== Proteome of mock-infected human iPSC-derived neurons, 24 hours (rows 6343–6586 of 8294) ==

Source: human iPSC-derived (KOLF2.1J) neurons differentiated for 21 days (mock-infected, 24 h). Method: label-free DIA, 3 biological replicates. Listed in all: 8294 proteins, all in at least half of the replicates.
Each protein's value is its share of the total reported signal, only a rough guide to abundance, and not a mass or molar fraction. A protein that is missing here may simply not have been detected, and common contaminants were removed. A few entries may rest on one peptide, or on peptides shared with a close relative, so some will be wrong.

F-BAR domain only protein 2 (FCHO2): 4.4 ppm; DENN domain-containing protein 1B (DENND1B): 4.4 ppm; Cilia- and flagella-associated protein 36 (CFAP36): 4.4 ppm; Protein angel homolog 2 (ANGEL2): 4.4 ppm; Sprouty-related, EVH1 domain-containing protein 2 (SPRED2): 4.4 ppm; Suppressor of fused homolog (SUFU): 4.4 ppm; Xylosyl- and glucuronyltransferase LARGE1 (LARGE1): 4.4 ppm; Lymphoid-specific helicase (HELLS): 4.4 ppm; TGF-beta-activated kinase 1 and MAP3K7-binding protein 2 (TAB2): 4.4 ppm; Trypsin-3 (PRSS3): 4.4 ppm; Protein kinase C zeta type (PRKCZ): 4.4 ppm; Phosphatidylinositol 4-phosphate 5-kinase-like protein 1 (PIP5KL1): 4.4 ppm.
Dual specificity protein phosphatase 2 (DUSP2/DUSP4): 4.4 ppm; Sorting nexin-13 (SNX13): 4.4 ppm; Exostosin-1 (EXT1): 4.4 ppm; Tudor domain-containing protein 3 (TDRD3): 4.4 ppm; SAC3 domain-containing protein 1 (SAC3D1): 4.4 ppm; Pyroglutamyl-peptidase 1 (PGPEP1): 4.4 ppm; WASH complex subunit 3 (WASHC3): 4.3 ppm; DNA/RNA-binding protein KIN17 (KIN): 4.3 ppm; Chromodomain Y-like protein 2 (CDYL2): 4.3 ppm; ERO1-like protein beta (ERO1B): 4.3 ppm; Leucine-rich repeat and fibronectin type-III domain-containing protein 4 (LRFN4): 4.3 ppm; Neuroligin-1 (NLGN1): 4.3 ppm.
Ribose-phosphate pyrophosphokinase 2 (PRPS2): 4.3 ppm; Transforming acidic coiled-coil-containing protein 1 (TACC1): 4.3 ppm; Nitric oxide-associated protein 1 (NOA1): 4.3 ppm; Histone-lysine N-methyltransferase 2D (KMT2D): 4.3 ppm; Peroxisomal ATPase PEX6 (PEX6): 4.3 ppm; Dynein axonemal assembly factor 9 (DNAAF9): 4.3 ppm; Rho-related GTP-binding protein RhoG (RHOG): 4.3 ppm; Protocadherin alpha-4 (PCDHA4): 4.3 ppm; FH1/FH2 domain-containing protein 3 (FHOD3): 4.3 ppm; Rhotekin (RTKN): 4.3 ppm; Neuronal tyrosine-phosphorylated phosphoinositide-3-kinase adapter 2 (NYAP2): 4.3 ppm; Mitochondrial assembly of ribosomal large subunit protein 1 (MALSU1): 4.3 ppm.
Nanos homolog 1 (NANOS1): 4.3 ppm; cGMP-dependent protein kinase 2 (PRKG2): 4.3 ppm; Copper homeostasis protein cutC homolog (CUTC): 4.3 ppm; Putative coiled-coil-helix-coiled-coil-helix domain-containing protein CHCHD2P9, mitochondrial (CHCHD2P9/CHCHD2): 4.3 ppm; Phosphatidylinositol 3-kinase regulatory subunit gamma (PIK3R3): 4.3 ppm; Hyaluronidase-2 (HYAL2): 4.3 ppm; Alpha-methylacyl-CoA racemase (AMACR): 4.3 ppm; Probable ATP-dependent RNA helicase DDX28 (DDX28): 4.3 ppm; Uncharacterized protein CXorf38 (CXorf38): 4.3 ppm; Ribosome biogenesis protein NOP53 (NOP53): 4.3 ppm; Maternal embryonic leucine zipper kinase (MELK): 4.3 ppm; Uncharacterized protein C19orf47 (C19orf47): 4.3 ppm.
Adenylate cyclase type 7 (ADCY7): 4.3 ppm; HIG1 domain family member 2A, mitochondrial (HIGD2A): 4.3 ppm; Ubiquitin-conjugating enzyme E2 G2 (UBE2G2): 4.3 ppm; Mammalian ependymin-related protein 1 (EPDR1): 4.3 ppm; Poly [ADP-ribose] polymerase tankyrase-1 (TNKS): 4.3 ppm; E3 ubiquitin-protein ligase makorin-1 (MKRN1): 4.3 ppm; Synaptotagmin-4 (SYT4): 4.3 ppm; SH3 and multiple ankyrin repeat domains protein 3 (SHANK3): 4.3 ppm; Solute carrier family 2, facilitated glucose transporter member 6 (SLC2A6): 4.2 ppm; RRP15-like protein (RRP15): 4.2 ppm; ER membrane protein complex subunit 10 (EMC10): 4.2 ppm; Pogo transposable element with KRAB domain (POGK): 4.2 ppm.
Gamma-glutamylaminecyclotransferase (GGACT): 4.2 ppm; Leucine-rich repeat-containing protein 28 (LRRC28): 4.2 ppm; Uncharacterized aarF domain-containing protein kinase 5 (ADCK5): 4.2 ppm; Origin recognition complex subunit 2 (ORC2): 4.2 ppm; FAS-associated death domain protein (FADD): 4.2 ppm; Kelch domain-containing protein 2 (KLHDC2): 4.2 ppm; Band 4.1-like protein 4A (EPB41L4A): 4.2 ppm; Attractin-like protein 1 (ATRNL1): 4.2 ppm; Leucine-rich repeat-containing protein 24 (LRRC24): 4.2 ppm; E3 ubiquitin-protein ligase PPP1R11 (PPP1R11): 4.2 ppm; Dual specificity protein kinase CLK3 (CLK3): 4.2 ppm; Potassium voltage-gated channel subfamily B member 1 (KCNB1): 4.2 ppm.
Bifunctional heparan sulfate N-deacetylase/N-sulfotransferase 1 (NDST1): 4.2 ppm; Cytochrome P450 7B1 (CYP7B1): 4.2 ppm; Methyltransferase HEMK2 (HEMK2): 4.2 ppm; Ubiquitin carboxyl-terminal hydrolase 20 (USP20): 4.2 ppm; Translocating chain-associated membrane protein 1 (TRAM1): 4.2 ppm; Fidgetin-like protein 2 (FIGNL2): 4.2 ppm; Ubiquitin-like protein 7 (UBL7): 4.2 ppm; REST corepressor 1 (RCOR1): 4.2 ppm; Glutaminyl-peptide cyclotransferase-like protein (QPCTL): 4.2 ppm; Protein ecdysoneless homolog (ECD): 4.2 ppm; KH domain-containing RNA-binding protein QKI (QKI): 4.2 ppm; Glutathione peroxidase 3 (GPX3): 4.2 ppm.
RanBP-type and C3HC4-type zinc finger-containing protein 1 (RBCK1): 4.2 ppm; Molybdate-anion transporter (MFSD5): 4.2 ppm; Phosphatidylinositol N-acetylglucosaminyltransferase subunit Q (PIGQ): 4.2 ppm; Enoyl-CoA hydratase domain-containing protein 3, mitochondrial (ECHDC3): 4.2 ppm; ESF1 homolog (ESF1): 4.2 ppm; Monocarboxylate transporter 14 (SLC16A14): 4.2 ppm; Probable ribonuclease ZC3H12C (ZC3H12C): 4.2 ppm; Protein S100-A10 (S100A10): 4.2 ppm; Zinc finger protein 24 (ZNF24): 4.2 ppm; Plakophilin-4 (PKP4): 4.2 ppm; Histone acetyltransferase p300 (EP300): 4.2 ppm; Archaemetzincin-2 (AMZ2): 4.1 ppm.
Pterin-4-alpha-carbinolamine dehydratase (PCBD1): 4.1 ppm; YEATS domain-containing protein 2 (YEATS2): 4.1 ppm; Probable ATP-dependent RNA helicase DHX34 (DHX34): 4.1 ppm; PDZ domain-containing protein 4 (PDZD4): 4.1 ppm; Protein FAM234B (FAM234B): 4.1 ppm; Major facilitator superfamily domain-containing protein 3 (MFSD3): 4.1 ppm; Transcriptional adapter 3 (TADA3): 4.1 ppm; Target of rapamycin complex 2 subunit MAPKAP1 (MAPKAP1): 4.1 ppm; BCLAF1 and THRAP3 family member 3 (BCLAF3): 4.1 ppm; Probable U3 small nucleolar RNA-associated protein 11 (UTP11): 4.1 ppm; Nuclear receptor corepressor 1 (NCOR1): 4.1 ppm; Apoptosis-stimulating of p53 protein 2 (TP53BP2): 4.1 ppm.
Protocadherin-17 (PCDH17): 4.1 ppm; Collagen alpha-1(XVI) chain (COL16A1): 4.1 ppm; DnaJ homolog subfamily B member 14 (DNAJB14): 4.1 ppm; Perilipin-3 (PLIN3): 4.1 ppm; Leucine-rich repeat-containing protein 73 (LRRC73): 4.1 ppm; Carbohydrate sulfotransferase 8 (CHST8): 4.1 ppm; GDH/6PGL endoplasmic bifunctional protein (H6PD): 4.1 ppm; Plexin-C1 (PLXNC1): 4.1 ppm; Ras-related protein Rab-40B (RAB40B/RAB40C): 4.1 ppm; O-phosphoseryl-tRNA(Sec) selenium transferase (SEPSECS): 4.1 ppm; Transmembrane and ubiquitin-like domain-containing protein 1 (TMUB1): 4.1 ppm; RNA-binding protein 7 (RBM7): 4.1 ppm.
Alpha-1,3-mannosyl-glycoprotein 4-beta-N-acetylglucosaminyltransferase B (MGAT4B): 4.1 ppm; Mitochondrial coenzyme A diphosphatase NUDT8 (NUDT8): 4.1 ppm; Proline-rich protein 12 (PRR12): 4.1 ppm; Protein C1orf43 (C1orf43): 4.1 ppm; Tumor necrosis factor receptor superfamily member 21 (TNFRSF21): 4.1 ppm; Cadherin-11 (CDH11): 4.1 ppm; Ras association domain-containing protein 5 (RASSF5): 4.1 ppm; NADH dehydrogenase [ubiquinone] 1 beta subcomplex subunit 1 (NDUFB1): 4.1 ppm; MAD2L1-binding protein (MAD2L1BP): 4.1 ppm; Protein KHNYN (KHNYN): 4 ppm; Transient receptor potential cation channel subfamily M member 3 (TRPM3): 4 ppm; AMMECR1-like protein (AMMECR1L): 4 ppm.
Activated CDC42 kinase 1 (TNK2): 4 ppm; DNA-directed RNA polymerases I, II, and III subunit RPABC4 (POLR2K): 4 ppm; Phosphatidylinositol 4-phosphate 5-kinase type-1 alpha (PIP5K1A): 4 ppm; Carbohydrate sulfotransferase 10 (CHST10): 4 ppm; Mitogen-activated protein kinase kinase kinase 3 (MAP3K3): 4 ppm; BTB/POZ domain-containing protein KCTD9 (KCTD9): 4 ppm; Calpain-10 (CAPN10): 4 ppm; Nonsense-mediated mRNA decay factor SMG7 (SMG7): 4 ppm; Melanoma-associated antigen E1 (MAGEE1): 4 ppm; ATP synthase F(0) complex subunit C2, mitochondrial (ATP5MC2/ATP5MC1/ATP5MC3): 4 ppm; ARL14 effector protein (ARL14EP): 4 ppm; Cysteine-rich PDZ-binding protein (CRIPT): 4 ppm.
ProSAAS (PCSK1N): 4 ppm; Vesicle-associated membrane protein 4 (VAMP4): 4 ppm; Cytoskeleton-associated protein 2 (CKAP2): 4 ppm; SEC14-like protein 2 (SEC14L2): 4 ppm; GPN-loop GTPase 3 (GPN3): 4 ppm; Aquaporin-11 (AQP11): 4 ppm; Eukaryotic translation initiation factor 4E-binding protein 1 (EIF4EBP1): 4 ppm; Phosphatidylinositol-3,5-bisphosphate 3-phosphatase MTMR4 (MTMR4): 4 ppm; Zinc finger protein with KRAB and SCAN domains 1 (ZKSCAN1): 4 ppm; Chondroitin sulfate glucuronyltransferase (CHPF2): 4 ppm; Chondroitin sulfate synthase 1 (CHSY1): 4 ppm; GSK3B-interacting protein (GSKIP): 4 ppm.
Small ubiquitin-related modifier 3 (SUMO3): 4 ppm; CTD small phosphatase-like protein 2 (CTDSPL2): 4 ppm; Neuronal pentraxin-2 (NPTX2): 4 ppm; Histone-lysine N-methyltransferase EZH2 (EZH2): 4 ppm; Synapse-associated protein 1 (SYAP1): 4 ppm; Zinc finger protein 800 (ZNF800): 4 ppm; Choline transporter-like protein 1 (SLC44A1): 4 ppm; Protein Hook homolog 1 (HOOK1): 4 ppm; Peptide chain release factor 1-like, mitochondrial (MTRF1L): 4 ppm; Winged helix repair factor 1 (WHR1): 4 ppm; Huntingtin-interacting protein K (HYPK): 4 ppm; AFG1-like ATPase (AFG1L): 4 ppm.
Thioredoxin domain-containing protein 15 (TXNDC15): 4 ppm; F-box only protein 9 (FBXO9): 4 ppm; Mitochondrial calcium uniporter regulator 1 (MCUR1): 4 ppm; F-box/WD repeat-containing protein 8 (FBXW8): 4 ppm; Dual specificity protein phosphatase 22 (DUSP22): 4 ppm; Protein yippee-like 5 (YPEL5): 4 ppm; Zinc finger protein 414 (ZNF414): 4 ppm; 5-formyltetrahydrofolate cyclo-ligase (MTHFS): 4 ppm; RCC1 domain-containing protein 1 (RCCD1): 3.9 ppm; Retinitis pigmentosa 9 protein (RP9): 3.9 ppm; FH2 domain-containing protein 1 (FHDC1): 3.9 ppm; IQ calmodulin-binding motif-containing protein 1 (IQCB1): 3.9 ppm.
ER degradation-enhancing alpha-mannosidase-like protein 2 (EDEM2): 3.9 ppm; Tetraspanin-3 (TSPAN3): 3.9 ppm; Nucleoside diphosphate phosphatase ENTPD5 (ENTPD5): 3.9 ppm; Sprouty-related, EVH1 domain-containing protein 3 (SPRED3): 3.9 ppm; Protein HGH1 homolog (HGH1): 3.9 ppm; F-box only protein 6 (FBXO6): 3.9 ppm; Ubiquitin carboxyl-terminal hydrolase 27 (USP27X): 3.9 ppm; Eukaryotic translation initiation factor 2-alpha kinase 3 (EIF2AK3): 3.9 ppm; NK-tumor recognition protein (NKTR): 3.9 ppm; Chromobox protein homolog 2 (CBX2): 3.9 ppm; Transient receptor potential cation channel subfamily M member 4 (TRPM4): 3.9 ppm; G patch domain-containing protein 1 (GPATCH1): 3.9 ppm.
Sorting nexin-8 (SNX8): 3.9 ppm; GTPase Era, mitochondrial (ERAL1): 3.9 ppm; Nuclear exosome regulator NRDE2 (NRDE2): 3.9 ppm; Dedicator of cytokinesis protein 1 (DOCK1): 3.9 ppm; Protein phosphatase 1 regulatory subunit 14A (PPP1R14A): 3.9 ppm; Transmembrane protein 145 (TMEM145): 3.9 ppm; Carboxypeptidase Q (CPQ): 3.9 ppm; Sentrin-specific protease 7 (SENP7): 3.9 ppm; Coiled-coil domain-containing protein 86 (CCDC86): 3.9 ppm; Hydroxysteroid 11-beta-dehydrogenase 1-like protein (HSD11B1L): 3.9 ppm; Bromodomain-containing protein 9 (BRD9): 3.9 ppm; Cytoplasmic dynein 2 intermediate chain 2 (DYNC2I2): 3.9 ppm.
Pleckstrin homology domain-containing family B member 2 (PLEKHB2): 3.9 ppm; Zinc phosphodiesterase ELAC protein 1 (ELAC1): 3.9 ppm; Sal-like protein 2 (SALL2/SALL3/SALL1): 3.9 ppm; Diphthine--ammonia ligase (DPH6): 3.9 ppm; Alpha-1,6-mannosylglycoprotein 6-beta-N-acetylglucosaminyltransferase B (MGAT5B): 3.9 ppm; U3 small nucleolar RNA-associated protein NOL7 (NOL7): 3.9 ppm; Neurotensin/neuromedin N (NTS): 3.9 ppm; Dynamin-binding protein (DNMBP): 3.9 ppm; Sodium-dependent neutral amino acid transporter B(0)AT2 (SLC6A15): 3.9 ppm; Lysine-specific demethylase 5A (KDM5A): 3.9 ppm; E3 ubiquitin-protein ligase UHRF1 (UHRF1): 3.8 ppm; Anaphase-promoting complex subunit 10 (ANAPC10): 3.8 ppm.
Cytoplasmic tRNA 2-thiolation protein 1 (CTU1): 3.8 ppm; Zinc finger X-chromosomal protein (ZFX/ZFY): 3.8 ppm; ATP-dependent RNA helicase DDX55 (DDX55): 3.8 ppm; Prolyl 4-hydroxylase subunit alpha-2 (P4HA2): 3.8 ppm; Ubiquitin-conjugating enzyme E2 variant 3 (UEVLD): 3.8 ppm; Cysteine-rich motor neuron 1 protein (CRIM1): 3.8 ppm; 3'-5' exoribonuclease HELZ2 (HELZ2): 3.8 ppm; Glycerol-3-phosphate acyltransferase 1, mitochondrial (GPAM): 3.8 ppm; Chromodomain-helicase-DNA-binding protein 1-like (CHD1L): 3.8 ppm; tRNA-dihydrouridine(16/17) synthase [NAD(P)(+)]-like (DUS1L): 3.8 ppm; PDZ and LIM domain protein 4 (PDLIM4): 3.8 ppm; tRNA N(3)-cytidine methyltransferase METTL2A (METTL2A/METTL2B): 3.8 ppm.
Ubiquitin-conjugating enzyme E2 E3 (UBE2E3): 3.8 ppm; Beta-1,3-glucosyltransferase (B3GLCT): 3.8 ppm; Cell death-inducing p53-target protein 1 (CDIP1): 3.8 ppm; FERM and PDZ domain-containing protein 4 (FRMPD4): 3.8 ppm; Protein PTHB1 (BBS9): 3.8 ppm; Membrane protein BRI3 (BRI3): 3.8 ppm; 2-oxoglutarate and iron-dependent oxygenase domain-containing protein 3 (OGFOD3): 3.8 ppm; Tetranectin (CLEC3B): 3.8 ppm; Protein mono-ADP-ribosyltransferase PARP16 (PARP16): 3.8 ppm; Major facilitator superfamily domain-containing protein 6 (MFSD6): 3.8 ppm; EF-hand calcium-binding domain-containing protein 7 (EFCAB7): 3.8 ppm; E3 ubiquitin-protein ligase RNF149 (RNF149): 3.8 ppm.
Terminal nucleotidyltransferase 4B (TENT4B): 3.8 ppm; Adhesion G protein-coupled receptor B1 (ADGRB1): 3.8 ppm; Protein TASOR (TASOR): 3.8 ppm; Leukocyte receptor cluster member 8 (LENG8): 3.8 ppm.